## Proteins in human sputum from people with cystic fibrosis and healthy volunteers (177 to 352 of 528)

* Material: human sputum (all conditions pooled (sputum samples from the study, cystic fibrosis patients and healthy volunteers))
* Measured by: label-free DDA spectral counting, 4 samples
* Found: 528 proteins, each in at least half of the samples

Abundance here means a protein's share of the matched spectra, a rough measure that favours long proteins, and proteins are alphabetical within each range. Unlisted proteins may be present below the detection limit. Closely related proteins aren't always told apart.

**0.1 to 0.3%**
* ARPC3 (Actin-related protein 2/3 complex subunit 3)
* ASAH1 (Acid ceramidase)
* BST1 (ADP-ribosyl cyclase/cyclic ADP-ribose hydrolase 2)
* CAPN1 (Calpain-1 catalytic subunit)
* CIB1 (Calcium and integrin-binding protein 1)
* CPPED1 (Serine/threonine-protein phosphatase CPPED1)
* CTSH (Pro-cathepsin H)
* EEF1A1 (Elongation factor 1-alpha 1)
* FABP5 (Fatty acid-binding protein 5)
* FBP1 (Fructose-1,6-bisphosphatase 1)
* FGG (Fibrinogen gamma chain)
* GOLM1 (Golgi membrane protein 1)
* H3C1 (Histone H3.1)
* HNRNPA2B1 (Heterogeneous nuclear ribonucleoproteins A2/B1)
* IDH1 (Isocitrate dehydrogenase [NADP] cytoplasmic)
* IGHV5-51 (Immunoglobulin heavy variable 5-51)
* IGHV6-1 (Immunoglobulin heavy variable 6-1)
* IGKV4-1 (Immunoglobulin kappa variable 4-1)
* KLK1 (Kallikrein-1)
* KRT10 (Keratin, type I cytoskeletal 10)
* KRT4 (Keratin, type II cytoskeletal 4)
* KRT6A (Keratin, type II cytoskeletal 6A)
* LAMP1 (Lysosome-associated membrane glycoprotein 1)
* LGALS1 (Galectin-1)
* LSP1 (Lymphocyte-specific protein 1)
* MNDA (Myeloid cell nuclear differentiation antigen)
* MUC7 (Mucin-7)
* MYL6 (Myosin light polypeptide 6)
* NPC2 (NPC intracellular cholesterol transporter 2)
* NUCB2 (Nucleobindin-2)
* PDIA3 (Protein disulfide-isomerase A3)
* PDXK (Pyridoxal kinase)
* PGM1 (Phosphoglucomutase-1)
* PNP (Purine nucleoside phosphorylase)
* PPIB (Peptidyl-prolyl cis-trans isomerase B)
* PRDX1 (Peroxiredoxin-1)
* PYCARD (Apoptosis-associated speck-like protein containing a CARD)
* RAB1A (Ras-related protein Rab-1A)
* RHOA (Transforming protein RhoA)
* SELENBP1 (Methanethiol oxidase)
* SERPINA3 (Alpha-1-antichymotrypsin)
* SERPINC1 (Antithrombin-III)
* SERPING1 (Plasma protease C1 inhibitor)
* SH3BGRL (Adapter SH3BGRL)
* SMIM22 (Small integral membrane protein 22)
* SPRR3 (Small proline-rich protein 3)
* TGM2 (Protein-glutamine gamma-glutamyltransferase 2)
* TLN1 (Talin-1)
* TPPP3 (Tubulin polymerization-promoting protein family member 3)
* TUBA1A (Tubulin alpha-1A chain)
* TXN (Thioredoxin)
* VCP (Transitional endoplasmic reticulum ATPase)
* YWHAE (14-3-3 protein epsilon)

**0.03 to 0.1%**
* ACTR2 (Actin-related protein 2)
* AHCY (Adenosylhomocysteinase)
* AHSG (Alpha-2-HS-glycoprotein)
* AKR1A1 (Aldo-keto reductase family 1 member A1)
* ALDH3B1 (Aldehyde dehydrogenase family 3 member B1)
* ALDOC (Fructose-bisphosphate aldolase C)
* ANPEP (Aminopeptidase N)
* ANXA4 (Annexin A4)
* APEH (Acylamino-acid-releasing enzyme)
* APEX1 (DNA repair nuclease/redox regulator APEX1)
* APOD (Apolipoprotein D)
* ARF1 (ADP-ribosylation factor 1)
* ARG1 (Arginase-1)
* ARHGDIA (Rho GDP-dissociation inhibitor 1)
* ARPC4 (Actin-related protein 2/3 complex subunit 4)
* ARPC5 (Actin-related protein 2/3 complex subunit 5)
* BPI (Bactericidal permeability-increasing protein)
* C6 (Complement component C6)
* CAPNS1 (Calpain small subunit 1)
* CAPS (Calcyphosin)
* CAPZA1 (F-actin-capping protein subunit alpha-1)
* CAPZB (F-actin-capping protein subunit beta)
* CD59 (CD59 glycoprotein)
* CDA (Cytidine deaminase)
* CDC42 (Cell division control protein 42 homolog)
* CLC (Galectin-10)
* CNDP2 (Cytosolic non-specific dipeptidase)
* CPNE3 (Copine-3)
* CRISP3 (Cysteine-rich secretory protein 3)
* CST3 (Cystatin-C)
* CST5 (Cystatin-D)
* CTSB (Cathepsin B)
* CYCS (Cytochrome c)
* CYRIB (CYFIP-related Rac1 interactor B)
* DPP7 (Dipeptidyl peptidase 2)
* EPX (Eosinophil peroxidase)
* FABP4 (Fatty acid-binding protein, adipocyte)
* FGA (Fibrinogen alpha chain)
* FN1 (Fibronectin)
* GAA (Lysosomal alpha-glucosidase)
* GCA (Grancalcin)
* GLRX (Glutaredoxin-1)
* GMFG (Glia maturation factor gamma)
* GSTA1 (Glutathione S-transferase A1)
* GUSB (Beta-glucuronidase)
* H1-3 (Histone H1.3)
* H1-5 (Histone H1.5)
* H2AC4/H2AC1 (Histone H2A type 1-B/E)
* HEXA (Beta-hexosaminidase subunit alpha)
* HMGB1 (High mobility group protein B1)
* HMGB2 (High mobility group protein B2)
* HNRNPA1 (Heterogeneous nuclear ribonucleoprotein A1)
* HNRNPC (Heterogeneous nuclear ribonucleoproteins C1/C2)
* HNRNPD (Heterogeneous nuclear ribonucleoprotein D0)
* HNRNPH1 (Heterogeneous nuclear ribonucleoprotein H)
* HNRNPK (Heterogeneous nuclear ribonucleoprotein K)
* HRG (Histidine-rich glycoprotein)
* HSP90AB1 (Heat shock protein HSP 90-beta)
* HSPB1 (Heat shock protein beta-1)
* IGFBP2 (Insulin-like growth factor-binding protein 2)
* IGHG3 (Immunoglobulin heavy constant gamma 3)
* IGHV3-7 (Immunoglobulin heavy variable 3-7)
* IGHV3-72 (Immunoglobulin heavy variable 3-72)
* IGHV3-74 (Immunoglobulin heavy variable 3-74)
* IGHV4-4 (Immunoglobulin heavy variable 4-4)
* IGKV3-20 (Immunoglobulin kappa variable 3-20)
* IGLV1-47 (Immunoglobulin lambda variable 1-47)
* IGLV1-51 (Immunoglobulin lambda variable 1-51)
* IGLV3-21 (Immunoglobulin lambda variable 3-21)
* KPNB1 (Importin subunit beta-1)
* KRT9 (Keratin, type I cytoskeletal 9)
* LAMP2 (Lysosome-associated membrane glycoprotein 2)
* LMNA (Prelamin-A/C)
* LMNB1 (Lamin-B1)
* MIF (Macrophage migration inhibitory factor)
* MSLN (Mesothelin)
* MSMB (Beta-microseminoprotein)
* MUC1 (Mucin-1)
* MUC4 (Mucin-4)
* NAGK (N-acetyl-D-glucosamine kinase)
* NAPSA (Napsin-A)
* NCF2 (Neutrophil cytosol factor 2)
* NPM1 (Nucleophosmin)
* PADI4 (Protein-arginine deiminase type-4)
* PARK7 (Parkinson disease protein 7)
* PGLS (6-phosphogluconolactonase)
* PRDX6 (Peroxiredoxin-6)
* PRR4 (Proline-rich protein 4)
* PSMA1 (Proteasome subunit alpha type-1)
* PSMA2 (Proteasome subunit alpha type-2)
* PSMA4 (Proteasome subunit alpha type-4)
* PSMA6 (Proteasome subunit alpha type-6)
* PSMB1 (Proteasome subunit beta type-1)
* PSMB2 (Proteasome subunit beta type-2)
* PSMB3 (Proteasome subunit beta type-3)
* RAB7A (Ras-related protein Rab-7a)
* RAC2 (Ras-related C3 botulinum toxin substrate 2)
* RAN (GTP-binding nuclear protein Ran)
* RAP1B (Ras-related protein Rap-1b)
* RNASET2 (Ribonuclease T2)
* RNH1 (Ribonuclease inhibitor)
* S100A4 (Protein S100-A4)
* S100A6 (Protein S100-A6)
* SDCBP (Syntenin-1)
* SERPINB10 (Serpin B10)
* SERPINB3 (Serpin B3)
* SH3BGRL3 (SH3 domain-binding glutamic acid-rich-like protein 3)
* SLC44A4 (Choline transporter-like protein 4)
* SOD1 (Superoxide dismutase [Cu-Zn])
* SOD2 (Superoxide dismutase [Mn], mitochondrial)
* SPRR1B (Cornifin-B)
* STOM (Stomatin)
* SUB1 (Activated RNA polymerase II transcriptional coactivator p15)
* SYNCRIP (Heterogeneous nuclear ribonucleoprotein Q)
* TAGLN2 (Transgelin-2)
* TGM3 (Protein-glutamine gamma-glutamyltransferase E)
* TPM4 (Tropomyosin alpha-4 chain)
* TTR (Transthyretin)
* TYMP (Thymidine phosphorylase)
* VAT1 (Synaptic vesicle membrane protein VAT-1 homolog)
* VCL (Vinculin)
* YWHAB (14-3-3 protein beta/alpha)
* YWHAH (14-3-3 protein eta)